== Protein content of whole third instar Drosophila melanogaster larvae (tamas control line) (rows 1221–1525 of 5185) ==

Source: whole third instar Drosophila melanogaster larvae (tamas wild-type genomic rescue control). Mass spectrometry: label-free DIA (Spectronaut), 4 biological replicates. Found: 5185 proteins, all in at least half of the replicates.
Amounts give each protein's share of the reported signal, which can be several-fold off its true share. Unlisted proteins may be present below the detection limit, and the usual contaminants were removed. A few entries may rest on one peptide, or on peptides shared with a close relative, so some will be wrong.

Procollagen-lysine,2-oxoglutarate 5-dioxygenase (Plod): 90 ppm; GH04176p (Sip1): 90 ppm; FI07666p (Dmel\CG5377): 90 ppm; Bleomycin hydrolase (Dmel\CG1440): 90 ppm; Deoxyuridine 5'-triphosphate nucleotidohydrolase (dUTPase): 90 ppm; GH07444p (Dmel\CG1309): 90 ppm; Methionine--tRNA ligase, cytoplasmic (MetRS): 90 ppm; G protein alpha o subunit (Galphao): 90 ppm; Straw, isoform E (stw): 89 ppm; Probable prefoldin subunit 5 (Pfdn5): 89 ppm; Probable arginine--tRNA ligase, cytoplasmic (ArgRS): 89 ppm; GH13495p (Dmel\CG10513): 89 ppm; Surfeit locus protein 4 homolog (Surf4): 89 ppm; Enoyl-CoA delta isomerase 1, mitochondrial (Dmel\CG4592): 89 ppm; RE55542p (yellow-e): 89 ppm; FI06485p (CG7090): 89 ppm; Charged multivesicular body protein 1, isoform A (Chmp1): 88 ppm; Ran GTPase activating protein, isoform C (RanGAP): 88 ppm; Lethal(2) giant larvae protein (l(2)gl): 88 ppm; RH59310p (spidey): 88 ppm; Hsp90 co-chaperone Cdc37 (Cdc37): 88 ppm; Thioredoxin-related transmembrane protein 1 (Dmel\CG5554): 88 ppm.
Annexin B10 (AnxB10): 88 ppm; Uncharacterized protein, isoform F (Dmel\CG9449): 88 ppm; SD11922p (Spn55B): 88 ppm; LD15904p (pzg): 87 ppm; RE01730p (Swim): 87 ppm; UDP-glucuronosyltransferase (Ugt49B1): 87 ppm; IP01012p (nau): 87 ppm; 1-Cys peroxiredoxin (Prx6a): 87 ppm; Protein transport protein Sec31A (Sec31): 87 ppm; FAD-dependent oxidoreductase domain-containing protein 1 (Dmel\CG3270): 87 ppm; Bifunctional coenzyme A synthase (Ppat-Dpck): 87 ppm; LD34147p (Dmel\CG5080): 87 ppm; Probable cytochrome P450 6d4 (Cyp6d4): 86 ppm; Proteasome assembly chaperone 2 (Dmel\CG12321): 86 ppm; GCS light chain (Gclm): 86 ppm; Acidic leucine-rich nuclear phosphoprotein 32 family member A (Anp32a): 86 ppm; Acyl carrier protein, mitochondrial (ND-ACP): 86 ppm; Deubiquitinating apoptotic inhibitor, isoform A (DUBAI): 86 ppm; H/ACA ribonucleoprotein complex subunit 2 (NHP2): 86 ppm; Eukaryotic translation initiation factor 5B (eIF5B): 86 ppm; 5-formyltetrahydrofolate cyclo-ligase (Mthfs): 86 ppm; FI03416p (Ugt37D1): 85 ppm.
Beta galactosidase, isoform B (Gal): 85 ppm; GH02075p (Tspo): 85 ppm; Amidophosphoribosyltransferase (Prat2): 85 ppm; Cyclin-dependent kinase 1 (Cdk1): 85 ppm; GEO09659p1 (Dmel\CG13220): 85 ppm; LD45860p (REG): 84 ppm; Short-chain specific acyl-CoA dehydrogenase, mitochondrial (Arc42): 84 ppm; Protein SEC13 homolog (Sec13): 84 ppm; hydroxyacylglutathione hydrolase (tzn): 84 ppm; Karst, isoform E (kst): 84 ppm; NADH dehydrogenase [ubiquinone] 1 alpha subcomplex subunit 6 (ND-B14): 83 ppm; Sphingomyelin phosphodiesterase (Dmel\CG15534): 83 ppm; Nucleosome-remodeling factor subunit NURF301 (E(bx)): 83 ppm; Protein MEMO1 (dMEMO): 83 ppm; Actin-related protein 1 (Arp1): 83 ppm; Nicalin (Q9VKZ7_DROME): 83 ppm; NECAP-like protein CG9132 (CG9132): 83 ppm; GH15894p (cg2736): 82 ppm; Sex-regulated protein janus-A (janA): 82 ppm; Nucleobindin 1 (NUCB1): 82 ppm; Lactoylglutathione lyase (Glo1): 82 ppm; long-chain-fatty-acid--CoA ligase (Fatp1): 82 ppm.
IP12580p1 (Dmel\CG9259): 82 ppm; V-type proton ATPase subunit a (Vha100-5): 82 ppm; Adenylosuccinate lyase (Adsl): 82 ppm; Cytochrome c oxidase subunit 2 (mt:CoII): 82 ppm; Extracellular superoxide dismutase [Cu-Zn] (Sod3): 82 ppm; GH06474p (Dmel\CG4377): 82 ppm, seen in 3 of 4; Glutathione S transferase E9 (GstE9): 82 ppm; Coatomer subunit beta (betaCOP): 82 ppm; LD44267p (Dmel\CG1105): 81 ppm; Sphingomyelin phosphodiesterase (Dmel\CG15533): 81 ppm; AFG3 like matrix AAA peptidase subunit 2, isoform A (Afg3l2): 81 ppm; NAD(P)H oxidoreductase RTN4IP1, mitochondrial (Rtn4ip1): 81 ppm; Beta-galactosidase (Ect3): 81 ppm; Cuticular protein 5C (Cpr5C): 81 ppm; RNA-binding protein lark (lark): 81 ppm; Dynactin subunit 2 (DCTN2-p50): 80 ppm; LP09219p (Dmel\CG31789): 80 ppm; Protein SET (Set): 80 ppm; Lysosome-associated membrane glycoprotein 5 (Lamp1): 80 ppm; Signal recognition particle subunit SRP72 (Srp72): 80 ppm; TBC1 domain family member 8/9, isoform B (Tbc1d8-9): 80 ppm; carboxylesterase (alpha-Est5): 79 ppm.
LYR motif-containing protein 4 homolog (bcn92): 79 ppm; RE70333p (cg1316): 79 ppm; mitogen-activated protein kinase kinase (lic): 78 ppm; FI21236p1 (rump): 78 ppm; CDGSH iron-sulfur domain protein (Cisd): 78 ppm; Protein Turandot C (TotC): 78 ppm; Flotillin-1 (Flo1): 77 ppm; Phosphoglucomutase 2a (Pgm2a): 77 ppm; GH20817p (Dmel\CG1648): 77 ppm; GH09530p (Mnr): 77 ppm; Sno oncogene, isoform B (Snoo): 77 ppm; Ras-like GTP-binding protein RhoL (RhoL): 77 ppm; UDP-glucuronosyltransferase (Ugt36E1): 77 ppm; Asperous, isoform B (aspr): 76 ppm; GH23780p (ND-15): 76 ppm; RE04467p (Dmel\CG9782): 76 ppm; Probable small nuclear ribonucleoprotein G (SNRPG): 76 ppm; Probable chitinase 2 (Cht2): 76 ppm; Mesencephalic astrocyte-derived neurotrophic factor homolog (Manf): 76 ppm; AT21555p (Lfg): 76 ppm; LD35289p (Dmel\CG8003): 76 ppm; Endoplasmic reticulum junction formation protein lunapark (Lnpk): 76 ppm.
LD12305p (Dmel\CG4115): 75 ppm; type I protein arginine methyltransferase (Art1): 75 ppm; Aldehyde oxidase 1 (AOX1): 75 ppm; Thioredoxin domain-containing protein 17 (EG:140G11.5): 75 ppm; Betaine-homocysteine S-methyltransferase (Bhmt): 75 ppm; IP13321p (Dmel\CG15784): 75 ppm; Mitogen-activated protein kinase p38b (p38b): 75 ppm; Phytanoyl-CoA dioxygenase domain containing 1 (Phyhd1): 75 ppm; Serine/threonine-protein phosphatase 2B catalytic subunit 2 (Pp2B-14D): 75 ppm; E3 SUMO-protein ligase RanBP2 (Nup358): 75 ppm; N-acetylgalactosaminyltransferase 7 (Pgant7): 75 ppm; Heat shock protein 26 (Hsp26): 74 ppm; H/ACA ribonucleoprotein complex subunit 1 (Gar1): 74 ppm; non-specific serine/threonine protein kinase (fray): 74 ppm; leucine--tRNA ligase (LeuRS): 74 ppm; Glycerol-3-phosphate acyltransferase 4, isoform D (Gpat4): 74 ppm; LD43650p (Mtch): 74 ppm; Farnesyl pyrophosphate synthase (Fpps): 74 ppm; chitinase (Cht6): 74 ppm; Phenylalanine--tRNA ligase beta subunit (beta-PheRS): 74 ppm; Nuclear autoantigenic sperm protein homolog (Nasp): 74 ppm; LD10016p (Dmel\CG2004): 74 ppm.
Uncharacterized protein (Dmel\CG10597): 74 ppm; EG:34F3.8 protein (Sec22): 73 ppm; Autophagy-related 8b, isoform A (Atg8b): 73 ppm; Disks large 1 tumor suppressor protein (dlg1): 73 ppm; Beta hydroxy acid dehydrogenase 2 (Had2): 73 ppm; Lethal (3) 80Fj, isoform A (l(3)80Fj): 73 ppm; Ankyrin, isoform B (Ank): 73 ppm; ER membrane protein complex subunit 7 (EMC7): 73 ppm; UNC93-like protein (CG4928): 73 ppm; Cysteine--tRNA ligase, cytoplasmic (CysRS): 73 ppm; Signal recognition particle 54 kDa protein (Srp54k): 73 ppm; Kazal-like domain-containing protein (Dmel\CG34454): 73 ppm; NADH dehydrogenase [ubiquinone] 1 alpha subcomplex subunit 11 (ND-B14.7): 73 ppm; Trifunctional purine biosynthetic protein adenosine-3 (Gart): 72 ppm; Trimethyllysine dioxygenase, mitochondrial (Tmlh): 72 ppm; Tetraspanin (Tsp42Ed): 72 ppm; LD43171p (Dmel\CG32564): 72 ppm; Heterochromatin protein 1 (Su(var)205): 72 ppm; LDLR chaperone boca (boca): 72 ppm; Mitochondrial import inner membrane translocase subunit Tim9 (Tim9a): 72 ppm; Alpha-aminoadipic semialdehyde synthase, mitochondrial (LKRSDH): 71 ppm; Adapter molecule Crk (Crk): 71 ppm.
MIP15217p (mfas): 71 ppm; Probable alpha-aspartyl dipeptidase (CG2200): 71 ppm; Selenoprotein F (Sep15): 71 ppm; Multifunctional protein r (r): 71 ppm; pyridoxal 5'-phosphate synthase (sgll): 71 ppm; Mitochondrial import inner membrane translocase subunit (Dmel\CG34132): 71 ppm; Ras-related protein Rap1 (Rap1): 71 ppm; Phosphoacetylglucosamine mutase (nst): 71 ppm; Ubiquitin thioesterase Otu1 (Yod1): 70 ppm; Pericardin (prc): 70 ppm; Integrin alpha-PS2 (if): 70 ppm; Probable cytochrome P450 6a21 (Cyp6a21): 70 ppm; RE14391p (Sec63): 70 ppm; GH04232p (CT16527): 70 ppm; SD06613p (vig2): 70 ppm; Adrenodoxin-like protein 2, mitochondrial (Fdx2): 70 ppm; FI02892p (Marc): 70 ppm; Uncharacterized protein, isoform C (CK02422a): 70 ppm; Aminopeptidase (superdeath): 70 ppm; Small nuclear ribonucleoprotein-associated protein B (SmB): 70 ppm; Glutathione S-transferase D2 (GstD2): 70 ppm; RE54230p (Dmel\CG30339): 70 ppm.
IP06524p (Dmel\CG12811): 69 ppm; 5'-3' exoribonuclease 2 homolog (Rat1): 69 ppm; Crossveinless d (cv-d): 69 ppm; Uncharacterized protein, isoform A (Dmel\CG17127): 69 ppm; Cytochrome b5 (BcDNA:RH45308): 69 ppm; Phospholipase A2 (CG1672): 69 ppm; Actin-related protein 2/3 complex subunit 2 (Arpc2): 68 ppm; Maltase A1 (Mal-A1): 68 ppm; GEO07284p1 (Dmel\CG9757): 68 ppm, seen in 3 of 4; GEO01111p1 (SkpA): 68 ppm; GEO07177p1 (Dmel\CG17738): 68 ppm; Liquid facets, isoform F (lqf): 68 ppm; Inactive glutathione S-transferase D3 (GstD3): 68 ppm; F-actin-capping protein subunit beta (cpb): 68 ppm; NPC intracellular cholesterol transporter 1 homolog 1b (Npc1b): 68 ppm; Caprin homolog (Capr): 68 ppm; 26S proteasome regulatory subunit 8 (Rpt6R): 68 ppm; GH27120p (Pef): 68 ppm; Elongator complex protein 5 (Elp5): 68 ppm; Chromatin assembly factor 1 p55 subunit (Caf1-55): 68 ppm; GEO10384p1 (Dmel\CG15597): 67 ppm; Adenosylhomocysteinase-like 1 (AhcyL1): 67 ppm.
Dietary and metabolic glutamate transporter (dmGlut): 67 ppm; Glutathione S transferase E7 (GstE7): 67 ppm; GH14779p (Dmel\CG7054): 67 ppm; LD20793p (PeriA): 67 ppm; GEO05313p1 (Dmel\CG1943): 67 ppm; GH20109p (Dmel\CG8560): 67 ppm; Proteasome subunit alpha type-7-1 (Prosalpha4): 67 ppm; Cullin-associated NEDD8-dissociated protein 1 (Cand1): 67 ppm; Synaptobrevin (Syb): 67 ppm; Charged multivesicular body protein 5 (Vps60): 67 ppm; OCIA domain-containing protein 1 (asrij): 67 ppm; Uncharacterized protein, isoform B (hnRNP U): 67 ppm; Signal recognition particle 14 kDa protein (Srp14): 67 ppm; UDP-glycosyltransferase family 37 member A3 (Ugt37A3): 67 ppm; H/ACA ribonucleoprotein complex subunit 4 (Nop60B): 67 ppm; Protein archease-like (Archease): 67 ppm; GH10201p (Dmel\CG3106): 67 ppm; Ras suppressor protein 1 (ics): 66 ppm; Aromatic-L-amino-acid decarboxylase (Ddc): 66 ppm; Desaturase 1, isoform A (Desat1): 66 ppm; Probable hydroxyacid-oxoacid transhydrogenase, mitochondrial (T3dh): 66 ppm; Peptidase S1 domain-containing protein (anon-WO0140519.112): 66 ppm.
FI23714p1 (Nrd1): 66 ppm; UDP-glucose:glycoprotein glucosyltransferase (Uggt): 66 ppm; (S)-2-hydroxy-acid oxidase (Hao): 66 ppm; AT06125p (Dmel\CG6195): 66 ppm; Ubiquitin carboxyl-terminal hydrolase (Uch): 66 ppm; ER membrane protein complex subunit 1 (EMC1): 65 ppm; FI17140p1 (Dmel\CG13795): 65 ppm; Oligopeptide transporter 1 (CG32787): 65 ppm; LD45254p (anon-WO0118547.398): 65 ppm; Protein clueless (clu): 65 ppm; SET and MYND domain containing, arthropod-specific, member 9, isoform A (SmydA-9): 65 ppm; Mitochondrial transcription factor A, isoform B (TFAM): 65 ppm; Serine protease inhibitor 77Ba (Spn77Ba): 65 ppm; Microtubule-associated protein Jupiter (Jupiter): 65 ppm; ATP-dependent Clp protease proteolytic subunit (ClpP): 65 ppm; Nuclear pore complex protein Nup160 homolog (Nup160): 65 ppm; Coatomer subunit zeta (zetaCOP): 65 ppm; FI17828p1 (Fas3): 65 ppm; Large ribosomal subunit protein uL3m (mRpL3): 65 ppm; Uncharacterized protein CG45078 (CG45078): 65 ppm; 2-oxoisovalerate dehydrogenase subunit alpha (Bckdha): 65 ppm; LD34461p (Tom20): 65 ppm.
Calcium-binding protein (Scp2): 65 ppm; Translation machinery-associated protein 7 homolog (CG13364): 65 ppm; Cold shock domain-containing protein CG9705 (CG9705): 64 ppm; Poly(A) binding protein interacting protein 1, isoform E (Paip1): 64 ppm; Carboxypeptidase D (svr): 64 ppm; Proteasome-associated protein ECM29 homolog (CG8858): 64 ppm; Ras-related protein Rac1 (Rac1): 64 ppm; Guanylate kinase (oya): 64 ppm; Probable peptidyl-tRNA hydrolase 2 (CG1307): 64 ppm; Uncharacterized protein (Dmel\CG43084): 64 ppm; Uracil-DNA degrading factor, isoform B (Ude): 64 ppm; Probable U2 small nuclear ribonucleoprotein A' (U2A): 63 ppm; Signal transducer and transcription activator (Stat92E): 63 ppm; GH21273p (BEST:LD29996): 63 ppm; Unconventional myosin ID (Myo31DF): 63 ppm; LD34157p (Dmel\CG10184): 63 ppm; Uncharacterized protein, isoform A (Dmel\CG7656): 63 ppm; Uncharacterized protein, isoform F (CG10977): 63 ppm; IP17351p (RpL36A): 63 ppm; Probable glutamine--tRNA ligase (GlnRS): 63 ppm; MICOS complex subunit (Mic26-27): 63 ppm; GEO08281p1 (Dmel\CG8066): 63 ppm.
Neuromusculin, isoform H (nrm): 63 ppm; Caseinolytic protease chaperone subunit, isoform C (ClpX): 63 ppm; GM04645p (Ugt302C1): 63 ppm; GH04238p (Dmel\CG5597): 63 ppm; Metalloendopeptidase (BG:BACR44L22.2): 63 ppm; Translocation protein SEC62 (Trp1): 63 ppm; GH09427p (CG6183): 63 ppm; Proteasome subunit beta type-3 (Prosbeta3): 63 ppm; Elongation factor Ts, mitochondrial (mEFTs): 63 ppm; Heat shock protein 68 (Hsp68): 63 ppm; EF-hand domain-containing protein D2 homolog (Swip-1): 63 ppm; Hydroxylysine kinase (Hykk): 63 ppm; Vesicle transport protein USE1 (Use1): 63 ppm; FI18122p1 (Snx1): 63 ppm; GEO09993p1 (BcDNA:RE24439): 63 ppm; NFU1 iron-sulfur cluster scaffold homolog, mitochondrial (CG32500): 63 ppm; TA01656p1 (BVR): 62 ppm; Zinc carboxypeptidase A 1 (Dmel\CG18585): 62 ppm; SUMO-activating enzyme subunit (Uba2): 62 ppm; CCR4-NOT transcription complex subunit 3 (Not3): 62 ppm; GEO11417p1 (ND-AGGG): 62 ppm; N-terminal amino-acid N(alpha)-acetyltransferase NatA (vnc): 62 ppm.
Xanthine dehydrogenase (ry): 62 ppm; LD43819p (Dmel\CG1416): 62 ppm; Lysozyme D (LysD/LysB): 62 ppm; CHK kinase-like domain-containing protein (CG13665): 61 ppm; NADH dehydrogenase [ubiquinone] 1 beta subcomplex subunit 7 (ND-B18): 61 ppm; Angiotensin-converting enzyme (Ance-4): 61 ppm; ATP-dependent RNA helicase me31b (me31B): 61 ppm; FI08802p (Dmel\CG5515): 61 ppm; Mitochondrial import inner membrane translocase subunit Tim8 (Tim8): 61 ppm; Putative epidermal cell surface receptor (sas): 61 ppm; Casein kinase I isoform alpha (CkIalpha): 61 ppm; Salivary secreted peptide (Dmel\CG13324): 61 ppm; Ubiquitin-fold modifier-conjugating enzyme 1 (Ufc1): 61 ppm; Translation initiation factor eIF2B subunit delta (eIF2Bdelta): 61 ppm; RuvB-like helicase 2 (rept): 60 ppm; glutamine--fructose-6-phosphate transaminase (isomerizing) (Gfat2): 60 ppm; Ccp84Ag (Ccp84Ag): 60 ppm; Trypsin delta (deltaTry/gammaTry/CG30031): 60 ppm; Extended synaptotagmin-like protein 2, isoform C (Esyt2): 60 ppm.